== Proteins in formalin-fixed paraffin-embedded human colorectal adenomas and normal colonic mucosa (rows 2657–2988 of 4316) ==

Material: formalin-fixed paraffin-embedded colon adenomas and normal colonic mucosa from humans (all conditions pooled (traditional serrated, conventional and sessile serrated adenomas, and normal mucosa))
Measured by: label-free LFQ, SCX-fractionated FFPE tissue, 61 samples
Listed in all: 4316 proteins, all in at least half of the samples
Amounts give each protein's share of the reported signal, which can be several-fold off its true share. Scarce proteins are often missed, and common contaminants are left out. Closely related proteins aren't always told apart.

DUSP23 (Dual specificity protein phosphatase 23)	16 ppm, seen in 54 of 61
MRPL23 (Large ribosomal subunit protein uL23m)	16 ppm, seen in 55 of 61
CCDC9 (Coiled-coil domain-containing protein 9)	16 ppm
CALML4 (Calmodulin-like protein 4)	16 ppm, seen in 53 of 61
INPP1 (Inositol polyphosphate 1-phosphatase)	16 ppm
CPSF3 (Cleavage and polyadenylation specificity factor subunit 3)	16 ppm, seen in 46 of 61
VTI1B (Vesicle transport through interaction with t-SNAREs homolog 1B)	16 ppm
TMCO1 (Calcium load-activated calcium channel)	16 ppm, seen in 54 of 61
HEATR1 (HEAT repeat-containing protein 1)	16 ppm, seen in 60 of 61
ARMC1 (Armadillo repeat-containing protein 1)	16 ppm, seen in 44 of 61
GPT (Alanine aminotransferase 1)	16 ppm, seen in 60 of 61
SNX27 (Sorting nexin-27)	16 ppm, seen in 58 of 61
VPS28 (Vacuolar protein sorting-associated protein 28 homolog)	16 ppm, seen in 60 of 61
BRD4 (Bromodomain-containing protein 4)	16 ppm, seen in 58 of 61
FNTA (Protein farnesyltransferase/geranylgeranyltransferase type-1 subunit alpha)	16 ppm
GTPBP4 (GTP-binding protein 4)	16 ppm, seen in 58 of 61
TRIM21 (E3 ubiquitin-protein ligase TRIM21)	16 ppm, seen in 60 of 61
PRPS1 (Ribose-phosphate pyrophosphokinase 1)	16 ppm, seen in 58 of 61
L2HGDH (L-2-hydroxyglutarate dehydrogenase, mitochondrial)	16 ppm, seen in 59 of 61
ZC3H18 (Zinc finger CCCH domain-containing protein 18)	16 ppm
EGFR (Epidermal growth factor receptor)	16 ppm
PNKP (Bifunctional polynucleotide phosphatase/kinase)	16 ppm, seen in 56 of 61
MRPS18B (Small ribosomal subunit protein mS40)	16 ppm, seen in 60 of 61
MGLL (Monoglyceride lipase)	16 ppm, seen in 60 of 61
DHCR24 (Delta(24)-sterol reductase)	16 ppm, seen in 55 of 61
THOP1 (Thimet oligopeptidase)	16 ppm, seen in 60 of 61
ARHGEF40 (Rho guanine nucleotide exchange factor 40)	16 ppm, seen in 46 of 61
VPS35L (VPS35 endosomal protein-sorting factor-like)	16 ppm
CSTF3 (Cleavage stimulation factor subunit 3)	16 ppm
ACSM3 (Acyl-coenzyme A synthetase ACSM3, mitochondrial)	16 ppm, seen in 59 of 61
CD82 (CD82 antigen)	16 ppm, seen in 51 of 61
RTF1 (RNA polymerase-associated protein RTF1 homolog)	16 ppm, seen in 60 of 61
MFAP1 (Microfibrillar-associated protein 1)	16 ppm, seen in 58 of 61
DDX60 (Probable ATP-dependent RNA helicase DDX60)	16 ppm
ALOX5 (Polyunsaturated fatty acid 5-lipoxygenase)	16 ppm, seen in 59 of 61
ANO10 (Anoctamin-10)	16 ppm, seen in 58 of 61
TMEM126A (Transmembrane protein 126A)	16 ppm, seen in 57 of 61
EXOC2 (Exocyst complex component 2)	16 ppm
TUBG1/TUBG2 (Tubulin gamma-1 chain)	16 ppm, seen in 60 of 61
INPP5D (Phosphatidylinositol 3,4,5-trisphosphate 5-phosphatase 1)	16 ppm
DOCK2 (Dedicator of cytokinesis protein 2)	16 ppm
CZIB (CXXC motif containing zinc binding protein)	16 ppm, seen in 49 of 61
ARMT1 (Damage-control phosphatase ARMT1)	16 ppm
WDFY1 (WD repeat and FYVE domain-containing protein 1)	16 ppm, seen in 59 of 61
NT5C2 (Cytosolic purine 5'-nucleotidase)	16 ppm
CTPS2 (CTP synthase 2)	16 ppm, seen in 59 of 61
MRPL30 (Large ribosomal subunit protein uL30m)	16 ppm, seen in 59 of 61
COG8 (Conserved oligomeric Golgi complex subunit 8)	16 ppm, seen in 59 of 61
DAZAP1 (DAZ-associated protein 1)	16 ppm, seen in 52 of 61
TMEM165 (Putative divalent cation/proton antiporter TMEM165)	16 ppm, seen in 60 of 61
ARFIP2 (Arfaptin-2)	16 ppm, seen in 59 of 61
IDI1 (Isopentenyl-diphosphate Delta-isomerase 1)	16 ppm, seen in 60 of 61
MTCH1 (Mitochondrial carrier homolog 1)	16 ppm, seen in 54 of 61
GALT (Galactose-1-phosphate uridylyltransferase)	16 ppm, seen in 52 of 61
PGM2L1 (Glucose 1,6-bisphosphate synthase)	16 ppm, seen in 55 of 61
NAT1 (Arylamine N-acetyltransferase 1)	16 ppm, seen in 52 of 61
SERF2 (Small EDRK-rich factor 2)	16 ppm, seen in 40 of 61
MON2 (Protein MON2 homolog)	16 ppm
MRPL21 (Large ribosomal subunit protein bL21m)	16 ppm, seen in 59 of 61
OXR1 (Oxidation resistance protein 1)	16 ppm, seen in 57 of 61
OTC (Ornithine transcarbamylase, mitochondrial)	16 ppm, seen in 52 of 61
RELCH (RAB11-binding protein RELCH)	16 ppm, seen in 60 of 61
SLC35A4 (SLC35A4 upstream open reading frame protein)	15 ppm, seen in 47 of 61
PDK1 ([Pyruvate dehydrogenase (acetyl-transferring)] kinase isozyme 1, mitochondrial)	15 ppm, seen in 60 of 61
PAK4 (Serine/threonine-protein kinase PAK 4)	15 ppm, seen in 53 of 61
HEATR5B (HEAT repeat-containing protein 5B)	15 ppm
GYS1 (Glycogen [starch] synthase, muscle)	15 ppm, seen in 60 of 61
MLPH (Melanophilin)	15 ppm, seen in 59 of 61
USP24 (Ubiquitin carboxyl-terminal hydrolase 24)	15 ppm
CTNNBL1 (Beta-catenin-like protein 1)	15 ppm, seen in 59 of 61
PPP4R3A (Serine/threonine-protein phosphatase 4 regulatory subunit 3A)	15 ppm
HLA-DPA1 (HLA class II histocompatibility antigen, DP alpha 1 chain)	15 ppm, seen in 49 of 61
GALNT1 (Polypeptide N-acetylgalactosaminyltransferase 1)	15 ppm, seen in 57 of 61
SCRN1 (Secernin-1)	15 ppm, seen in 60 of 61
AKAP13 (A-kinase anchor protein 13)	15 ppm, seen in 58 of 61
SLC39A11 (Zinc transporter ZIP11)	15 ppm, seen in 58 of 61
IGL@ (IGL@ protein)	15 ppm, seen in 58 of 61
CIB1 (Calcium and integrin-binding protein 1)	15 ppm
UBE4A (Ubiquitin conjugation factor E4 A)	15 ppm, seen in 57 of 61
STAT6 (Signal transducer and activator of transcription 6)	15 ppm, seen in 50 of 61
ZNF638 (Zinc finger protein 638)	15 ppm, seen in 60 of 61
PHLDB1 (Pleckstrin homology-like domain family B member 1)	15 ppm, seen in 59 of 61
RIPK1 (Receptor-interacting serine/threonine-protein kinase 1)	15 ppm
LYAR (Cell growth-regulating nucleolar protein)	15 ppm, seen in 58 of 61
SETD3 (Actin-histidine N-methyltransferase)	15 ppm, seen in 59 of 61
ANXA10 (Annexin A10)	15 ppm, seen in 47 of 61
ALG5 (Dolichyl-phosphate beta-glucosyltransferase)	15 ppm
DHX16 (Pre-mRNA-splicing factor ATP-dependent RNA helicase DHX16)	15 ppm, seen in 59 of 61
TOMM34 (Mitochondrial import receptor subunit TOM34)	15 ppm, seen in 60 of 61
DLG3 (Disks large homolog 3)	15 ppm, seen in 60 of 61
SUN1 (SUN domain-containing protein 1)	15 ppm
TEX264 (Testis-expressed protein 264)	15 ppm, seen in 46 of 61
PPP2R5D (Serine/threonine-protein phosphatase 2A 56 kDa regulatory subunit delta isoform)	15 ppm, seen in 59 of 61
NT5C (5'(3')-deoxyribonucleotidase, cytosolic type)	15 ppm, seen in 60 of 61
LTBP4 (Latent-transforming growth factor beta-binding protein 4)	15 ppm
AGMAT (Guanidino acid hydrolase, mitochondrial)	15 ppm, seen in 53 of 61
STX8 (Syntaxin-8)	15 ppm, seen in 59 of 61
SRP9 (Signal recognition particle 9 kDa protein)	15 ppm, seen in 43 of 61
ADNP (Activity-dependent neuroprotector homeobox protein)	15 ppm, seen in 58 of 61
FARP1 (FERM, ARHGEF and pleckstrin domain-containing protein 1)	15 ppm
TRA2A (Transformer-2 protein homolog alpha)	15 ppm, seen in 50 of 61
GALNT2 (Polypeptide N-acetylgalactosaminyltransferase 2)	15 ppm, seen in 57 of 61
PDLIM4 (PDZ and LIM domain protein 4)	15 ppm, seen in 55 of 61
LY75 (Lymphocyte antigen 75)	15 ppm, seen in 58 of 61
IK (Protein Red)	15 ppm
DFFA (DNA fragmentation factor subunit alpha)	15 ppm
TMA7 (Translation machinery-associated protein 7)	15 ppm, seen in 37 of 61
GALNT12 (Polypeptide N-acetylgalactosaminyltransferase 12)	15 ppm, seen in 51 of 61
OSGEP (tRNA N6-adenosine threonylcarbamoyltransferase)	15 ppm
VCPIP1 (Deubiquitinating protein VCPIP1)	15 ppm, seen in 60 of 61
ZRANB2 (Zinc finger Ran-binding domain-containing protein 2)	15 ppm, seen in 55 of 61
MMAA (Methylmalonic aciduria type A protein, mitochondrial)	15 ppm, seen in 60 of 61
PPIL3 (Peptidyl-prolyl cis-trans isomerase-like 3)	15 ppm, seen in 60 of 61
LYN (Tyrosine-protein kinase Lyn)	15 ppm, seen in 59 of 61
STAT5A (Signal transducer and activator of transcription 5A)	15 ppm
VSIG2 (V-set and immunoglobulin domain-containing protein 2)	15 ppm, seen in 59 of 61
FAM177A1 (Protein FAM177A1)	15 ppm, seen in 53 of 61
MAP1B (Microtubule-associated protein 1B)	15 ppm, seen in 58 of 61
AAK1 (AP2-associated protein kinase 1)	15 ppm, seen in 58 of 61
FCGRT (IgG receptor FcRn large subunit p51)	15 ppm, seen in 53 of 61
COG7 (Conserved oligomeric Golgi complex subunit 7)	15 ppm, seen in 60 of 61
LAMB3 (Laminin subunit beta-3)	15 ppm, seen in 59 of 61
SIRT5 (NAD-dependent protein deacylase sirtuin-5, mitochondrial)	15 ppm, seen in 59 of 61
LEMD3 (Inner nuclear membrane protein Man1)	15 ppm, seen in 56 of 61
RMDN1 (Regulator of microtubule dynamics protein 1)	15 ppm, seen in 57 of 61
STK4 (Serine/threonine-protein kinase 4)	15 ppm
GPX3 (Glutathione peroxidase 3)	15 ppm, seen in 52 of 61
MYO1G (Unconventional myosin-Ig)	15 ppm, seen in 60 of 61
CRNKL1 (Crooked neck-like protein 1)	15 ppm, seen in 57 of 61
GOLGA5 (Golgin subfamily A member 5)	15 ppm, seen in 58 of 61
PFN2 (Profilin)	15 ppm, seen in 45 of 61
ACP3 (Prostatic acid phosphatase)	15 ppm, seen in 54 of 61
COQ7 (NADPH-dependent 3-demethoxyubiquinone 3-hydroxylase, mitochondrial)	15 ppm, seen in 58 of 61
MYO9B (Unconventional myosin-IXb)	15 ppm, seen in 60 of 61
ILKAP (Integrin-linked kinase-associated serine/threonine phosphatase 2C)	15 ppm, seen in 56 of 61
IGBP1 (Immunoglobulin-binding protein 1)	15 ppm, seen in 60 of 61
ARPIN (Arpin)	15 ppm, seen in 55 of 61
SI (Sucrase-isomaltase, intestinal)	14 ppm, seen in 58 of 61
STK38 (Serine/threonine-protein kinase 38)	14 ppm, seen in 60 of 61
ABRAXAS2 (BRISC complex subunit Abraxas 2)	14 ppm, seen in 58 of 61
LYPLAL1 (Lysophospholipase-like protein 1)	14 ppm, seen in 52 of 61
BMP2K (BMP-2-inducible protein kinase)	14 ppm, seen in 39 of 61
WFS1 (Wolframin)	14 ppm
PLRG1 (Pleiotropic regulator 1)	14 ppm, seen in 60 of 61
SMARCD2 (SWI/SNF-related matrix-associated actin-dependent regulator of chromatin subfamily D member 2)	14 ppm
NCF1/NCF1B/NCF1C (Neutrophil cytosol factor 1)	14 ppm, seen in 59 of 61
CDC73 (Parafibromin)	14 ppm
KIF2A (Kinesin-like protein KIF2A)	14 ppm, seen in 60 of 61
SCPEP1 (Retinoid-inducible serine carboxypeptidase)	14 ppm, seen in 59 of 61
NUP35 (Nucleoporin NUP35)	14 ppm, seen in 60 of 61
CLPB (Mitochondrial disaggregase)	14 ppm, seen in 45 of 61
GCG (Pro-glucagon)	14 ppm, seen in 49 of 61
RIPK3 (Receptor-interacting serine/threonine-protein kinase 3)	14 ppm, seen in 59 of 61
MPDU1 (Mannose-P-dolichol utilization defect 1 protein)	14 ppm, seen in 41 of 61
FKBP8 (Peptidyl-prolyl cis-trans isomerase FKBP8)	14 ppm
FAF1 (FAS-associated factor 1)	14 ppm, seen in 60 of 61
DEF6 (Differentially expressed in FDCP 6 homolog)	14 ppm, seen in 53 of 61
TUBA1A/TUBA3E (Tubulin alpha-1A chain)	14 ppm, seen in 47 of 61
STRBP (Spermatid perinuclear RNA-binding protein)	14 ppm, seen in 56 of 61
ABHD16A (Phosphatidylserine lipase ABHD16A)	14 ppm, seen in 57 of 61
NUP160 (Nuclear pore complex protein Nup160)	14 ppm
ARFGAP1 (ADP-ribosylation factor GTPase-activating protein 1)	14 ppm, seen in 57 of 61
COPS6 (COP9 signalosome complex subunit 6)	14 ppm, seen in 55 of 61
BRIX1 (Ribosome biogenesis protein BRX1 homolog)	14 ppm, seen in 59 of 61
DHX29 (ATP-dependent RNA helicase DHX29)	14 ppm, seen in 59 of 61
PDCD11 (Protein RRP5 homolog)	14 ppm, seen in 57 of 61
SHPK (Sedoheptulokinase)	14 ppm, seen in 60 of 61
APOOL (MICOS complex subunit MIC27)	14 ppm, seen in 57 of 61
NUP50 (Nuclear pore complex protein Nup50)	14 ppm, seen in 58 of 61
CLPTM1 (Putative lipid scramblase CLPTM1)	14 ppm, seen in 58 of 61
NUFIP2 (FMR1-interacting protein NUFIP2)	14 ppm, seen in 59 of 61
CD2BP2 (CD2 antigen cytoplasmic tail-binding protein 2)	14 ppm, seen in 56 of 61
CAMK2G (Calcium/calmodulin-dependent protein kinase type II subunit gamma)	14 ppm, seen in 55 of 61
LSM14A (Protein LSM14 homolog A)	14 ppm
GIGYF2 (GRB10-interacting GYF protein 2)	14 ppm, seen in 60 of 61
AACS (Acetoacetyl-CoA synthetase)	14 ppm, seen in 55 of 61
TBC1D9B (TBC1 domain family member 9B)	14 ppm, seen in 56 of 61
GIMAP5 (GTPase IMAP family member 5)	14 ppm, seen in 56 of 61
RRP9 (U3 small nucleolar RNA-interacting protein 2)	14 ppm, seen in 55 of 61
MTX2 (Metaxin-2)	14 ppm, seen in 60 of 61
CYBB (NADPH oxidase 2)	14 ppm, seen in 53 of 61
FMNL1 (Formin-like protein 1)	14 ppm, seen in 59 of 61
NNMT (Nicotinamide N-methyltransferase)	14 ppm, seen in 47 of 61
AP1M1 (AP-1 complex subunit mu-1)	14 ppm
NENF (Neudesin)	14 ppm, seen in 55 of 61
ICAM1 (Intercellular adhesion molecule 1)	14 ppm
GDA (Guanine deaminase)	14 ppm, seen in 53 of 61
CREB1 (Cyclic AMP-responsive element-binding protein 1)	14 ppm, seen in 57 of 61
PLEKHO2 (Pleckstrin homology domain-containing family O member 2)	14 ppm
CTPS1 (CTP synthase 1)	14 ppm
CHMP2B (Charged multivesicular body protein 2b)	14 ppm, seen in 42 of 61
PPFIA1 (Liprin-alpha-1)	14 ppm, seen in 56 of 61
KALRN (Kalirin)	14 ppm
ALDH3A1 (Aldehyde dehydrogenase, dimeric NADP-preferring)	14 ppm, seen in 51 of 61
GEMIN5 (Gem-associated protein 5)	14 ppm, seen in 58 of 61
PPP1R8 (Nuclear inhibitor of protein phosphatase 1)	14 ppm
RCN2 (Reticulocalbin-2)	14 ppm
RABEP2 (Rab GTPase-binding effector protein 2)	14 ppm, seen in 60 of 61
PPT1 (Palmitoyl-protein thioesterase 1)	14 ppm
NUMB (Protein numb homolog)	14 ppm, seen in 60 of 61
BPGM (Bisphosphoglycerate mutase)	14 ppm, seen in 56 of 61
RPIA (Ribose-5-phosphate isomerase)	14 ppm, seen in 56 of 61
GHDC (GH3 domain-containing protein)	14 ppm, seen in 53 of 61
EHBP1L1 (EH domain-binding protein 1-like protein 1)	14 ppm
B3GNT3 (N-acetyllactosaminide beta-1,3-N-acetylglucosaminyltransferase 3)	14 ppm, seen in 51 of 61
ELMO1 (Engulfment and cell motility protein 1)	14 ppm, seen in 60 of 61
MRPL55 (Large ribosomal subunit protein mL55)	13 ppm, seen in 59 of 61
C4BPA (C4b-binding protein alpha chain)	13 ppm, seen in 57 of 61
CD163 (Scavenger receptor cysteine-rich type 1 protein M130)	13 ppm, seen in 56 of 61
ACAD8 (Isobutyryl-CoA dehydrogenase, mitochondrial)	13 ppm, seen in 52 of 61
HNRNPA3 (Heterogeneous nuclear ribonucleoprotein A3)	13 ppm, seen in 55 of 61
STX5 (Syntaxin-5)	13 ppm, seen in 59 of 61
SNF8 (Vacuolar-sorting protein SNF8)	13 ppm, seen in 42 of 61
PECAM1 (Platelet endothelial cell adhesion molecule)	13 ppm, seen in 59 of 61
IRF6 (Interferon regulatory factor 6)	13 ppm, seen in 59 of 61
HGS (Hepatocyte growth factor-regulated tyrosine kinase substrate)	13 ppm, seen in 60 of 61
UGT8 (2-hydroxyacylsphingosine 1-beta-galactosyltransferase)	13 ppm, seen in 56 of 61
APOO (MICOS complex subunit MIC26)	13 ppm, seen in 51 of 61
MTARC2 (Mitochondrial amidoxime reducing component 2)	13 ppm, seen in 53 of 61
FAM98A (Protein FAM98A)	13 ppm, seen in 60 of 61
SCAMP1 (Secretory carrier-associated membrane protein 1)	13 ppm, seen in 57 of 61
TINAGL1 (Tubulointerstitial nephritis antigen-like)	13 ppm, seen in 58 of 61
VPS45 (Vacuolar protein sorting-associated protein 45)	13 ppm, seen in 60 of 61
NUBPL (Iron-sulfur cluster transfer protein NUBPL)	13 ppm, seen in 54 of 61
GRSF1 (G-rich sequence factor 1)	13 ppm, seen in 60 of 61
PRCP (Lysosomal Pro-X carboxypeptidase)	13 ppm, seen in 57 of 61
MVB12A (Multivesicular body subunit 12A)	13 ppm, seen in 58 of 61
SKIC8 (Superkiller complex protein 8)	13 ppm
UGT2A3 (UDP-glucuronosyltransferase 2A3)	13 ppm, seen in 47 of 61
GTPBP1 (GTP-binding protein 1)	13 ppm, seen in 59 of 61
HNRNPLL (Heterogeneous nuclear ribonucleoprotein L-like)	13 ppm, seen in 59 of 61
VPS26B (Vacuolar protein sorting-associated protein 26B)	13 ppm, seen in 57 of 61
PSAT1 (Phosphoserine aminotransferase)	13 ppm, seen in 58 of 61
CYFIP2 (Cytoplasmic FMR1-interacting protein 2)	13 ppm
FCSK (L-fucose kinase)	13 ppm, seen in 59 of 61
KBTBD11 (Kelch repeat and BTB domain-containing protein 11)	13 ppm, seen in 58 of 61
MRTO4 (mRNA turnover protein 4 homolog)	13 ppm, seen in 51 of 61
HK3 (Hexokinase-3)	13 ppm, seen in 56 of 61
TTC19 (Tetratricopeptide repeat protein 19, mitochondrial)	13 ppm, seen in 59 of 61
NHERF2 (Na(+)/H(+) exchange regulatory cofactor NHE-RF2)	13 ppm, seen in 60 of 61
CWC15 (Spliceosome-associated protein CWC15 homolog)	13 ppm, seen in 46 of 61
AVL9 (Late secretory pathway protein AVL9 homolog)	13 ppm, seen in 57 of 61
YAP1 (Transcriptional coactivator YAP1)	13 ppm, seen in 58 of 61
EMC8 (ER membrane protein complex subunit 8)	13 ppm, seen in 47 of 61
KDM1A (Lysine-specific histone demethylase 1A)	13 ppm, seen in 56 of 61
MTX1 (Metaxin-1)	13 ppm, seen in 58 of 61
TCEA3 (Transcription elongation factor A protein 3)	13 ppm, seen in 55 of 61
ACAD10 (Acyl-CoA dehydrogenase family member 10)	13 ppm, seen in 51 of 61
QNG1 (Queuosine 5'-phosphate N-glycosylase/hydrolase)	13 ppm, seen in 60 of 61
SURF4 (Surfeit locus protein 4)	13 ppm, seen in 45 of 61
SLC35A1 (CMP-sialic acid transporter)	13 ppm, seen in 47 of 61
PRKAB1 (5'-AMP-activated protein kinase subunit beta-1)	13 ppm, seen in 58 of 61
NUP62 (Nuclear pore glycoprotein p62)	13 ppm, seen in 59 of 61
GPNMB (Transmembrane glycoprotein NMB)	13 ppm, seen in 55 of 61
ASMTL (Probable bifunctional dTTP/UTP pyrophosphatase/methyltransferase protein)	13 ppm, seen in 55 of 61
GLRX5 (Glutaredoxin-related protein 5, mitochondrial)	13 ppm, seen in 58 of 61
MRPL40 (Large ribosomal subunit protein mL40)	13 ppm, seen in 59 of 61
LIMS1 (LIM and senescent cell antigen-like-containing domain protein 1)	13 ppm, seen in 32 of 61
BPHL (Serine hydrolase BPHL)	13 ppm, seen in 58 of 61
GGA1 (ADP-ribosylation factor-binding protein GGA1)	13 ppm, seen in 54 of 61
PTGR2 (Prostaglandin reductase 2)	13 ppm, seen in 56 of 61
OAS3 (2'-5'-oligoadenylate synthase 3)	13 ppm
EXOSC6 (Exosome complex component MTR3)	13 ppm, seen in 60 of 61
WNK1 (Serine/threonine-protein kinase WNK1)	13 ppm, seen in 54 of 61
VPS51 (Vacuolar protein sorting-associated protein 51 homolog)	13 ppm
RP2 (Protein XRP2)	13 ppm, seen in 56 of 61
CNPY4 (Protein canopy homolog 4)	13 ppm, seen in 38 of 61
DNAJC1 (DnaJ homolog subfamily C member 1)	13 ppm, seen in 58 of 61
SEPHS2 (Selenide, water dikinase 2)	13 ppm, seen in 49 of 61
XPO5 (Exportin-5)	13 ppm, seen in 59 of 61
CHLSN (Protein cholesin)	13 ppm, seen in 56 of 61
NCK1 (SH2/SH3 adapter protein NCK1)	13 ppm, seen in 60 of 61
DHX32 (Putative pre-mRNA-splicing factor ATP-dependent RNA helicase DHX32)	13 ppm
UBXN6 (UBX domain-containing protein 6)	13 ppm, seen in 58 of 61
APP (Amyloid-beta precursor protein)	13 ppm, seen in 47 of 61
CUL4B (Cullin-4B)	13 ppm, seen in 58 of 61
CUX1 (Protein CASP)	13 ppm, seen in 60 of 61
QRICH1 (Transcriptional regulator QRICH1)	13 ppm
ABHD12 (Lysophosphatidylserine lipase ABHD12)	13 ppm, seen in 60 of 61
PES1 (Pescadillo homolog)	13 ppm, seen in 55 of 61
TP53RK (EKC/KEOPS complex subunit TP53RK)	13 ppm, seen in 52 of 61
CHMP1A (Charged multivesicular body protein 1a)	13 ppm, seen in 40 of 61
ZNF326 (DBIRD complex subunit ZNF326)	13 ppm, seen in 56 of 61
TRAPPC5 (Trafficking protein particle complex subunit 5)	13 ppm, seen in 49 of 61
GAL3ST2 (Galactose-3-O-sulfotransferase 2)	13 ppm, seen in 47 of 61
PDPR (Pyruvate dehydrogenase phosphatase regulatory subunit, mitochondrial)	13 ppm, seen in 58 of 61
UFSP2 (Ufm1-specific protease 2)	13 ppm, seen in 58 of 61
EXOSC10 (Exosome complex component 10)	12 ppm, seen in 58 of 61
PPP4C (Serine/threonine-protein phosphatase 4 catalytic subunit)	12 ppm, seen in 58 of 61
XAB2 (Pre-mRNA-splicing factor SYF1)	12 ppm
WNK2 (Serine/threonine-protein kinase WNK2)	12 ppm, seen in 59 of 61
CENPV (Centromere protein V)	12 ppm, seen in 60 of 61
IAH1 (Isoamyl acetate-hydrolyzing esterase 1 homolog)	12 ppm, seen in 49 of 61
BOP1 (Ribosome biogenesis protein BOP1)	12 ppm, seen in 59 of 61
AFAP1 (Actin filament-associated protein 1)	12 ppm, seen in 44 of 61
ZPR1 (Zinc finger protein ZPR1)	12 ppm, seen in 57 of 61
AUH (Methylglutaconyl-CoA hydratase, mitochondrial)	12 ppm, seen in 53 of 61
CHMP3 (Charged multivesicular body protein 3)	12 ppm, seen in 56 of 61
METAP1 (Methionine aminopeptidase 1)	12 ppm, seen in 52 of 61
PAPOLA (Poly(A) polymerase alpha)	12 ppm, seen in 60 of 61
B4DJR1 (Galectin)	12 ppm, seen in 50 of 61
MCAT (Malonyl-CoA-acyl carrier protein transacylase, mitochondrial)	12 ppm, seen in 60 of 61
CHST5/CHST6 (Carbohydrate sulfotransferase 5)	12 ppm, seen in 53 of 61
ADIRF (Adipogenesis regulatory factor)	12 ppm, seen in 41 of 61
CCDC12 (Coiled-coil domain-containing protein 12)	12 ppm, seen in 52 of 61
GOSR1 (Golgi SNAP receptor complex member 1)	12 ppm, seen in 52 of 61
PTRH2 (Peptidyl-tRNA hydrolase 2, mitochondrial)	12 ppm, seen in 60 of 61
TERF2IP (Telomeric repeat-binding factor 2-interacting protein 1)	12 ppm, seen in 48 of 61
MTIF2 (Translation initiation factor IF-2, mitochondrial)	12 ppm
FCHO2 (F-BAR domain only protein 2)	12 ppm, seen in 57 of 61
MNDA (Myeloid cell nuclear differentiation antigen)	12 ppm, seen in 60 of 61
FIP1L1 (Pre-mRNA 3'-end-processing factor FIP1)	12 ppm
FAHD2A (Oxaloacetate tautomerase FAHD2A, mitochondrial)	12 ppm, seen in 60 of 61
WIPF2 (WAS/WASL-interacting protein family member 2)	12 ppm
GLYR1 (Cytokine-like nuclear factor N-PAC)	12 ppm, seen in 58 of 61
RTN3 (Reticulon-3)	12 ppm, seen in 49 of 61
MRPS6 (Small ribosomal subunit protein bS6m)	12 ppm, seen in 56 of 61
CYP20A1 (Cytochrome P450 20A1)	12 ppm
CLASP1 (CLIP-associating protein 1)	12 ppm, seen in 58 of 61
C8orf82 (UPF0598 protein C8orf82)	12 ppm, seen in 58 of 61
C2CD5 (C2 domain-containing protein 5)	12 ppm, seen in 60 of 61
DNMT1 (DNA (cytosine-5)-methyltransferase 1)	12 ppm, seen in 60 of 61
SUPV3L1 (ATP-dependent RNA helicase SUPV3L1, mitochondrial)	12 ppm
TNIP1 (TNFAIP3-interacting protein 1)	12 ppm, seen in 45 of 61
INTS7 (Integrator complex subunit 7)	12 ppm, seen in 40 of 61
DRG2 (Developmentally-regulated GTP-binding protein 2)	12 ppm, seen in 56 of 61
SLC25A22 (Mitochondrial glutamate carrier 1)	12 ppm, seen in 54 of 61
CCS (Copper chaperone for superoxide dismutase)	12 ppm, seen in 51 of 61
PACS1 (Phosphofurin acidic cluster sorting protein 1)	12 ppm, seen in 59 of 61
PRPSAP1 (Phosphoribosyl pyrophosphate synthase-associated protein 1)	12 ppm, seen in 60 of 61
DIDO1 (Death-inducer obliterator 1)	12 ppm, seen in 58 of 61
FECH (Ferrochelatase, mitochondrial)	12 ppm, seen in 57 of 61